**Danio rerio myoz1a (Myozenin 1a)**

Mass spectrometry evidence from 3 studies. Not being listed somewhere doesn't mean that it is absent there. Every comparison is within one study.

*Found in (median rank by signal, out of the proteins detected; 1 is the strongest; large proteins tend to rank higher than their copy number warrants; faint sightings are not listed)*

larval trunk; #960 of 5700 (1 study)
larva; #790 of 1300 (1 study)
atrium; #2600 of 5300 (1 study)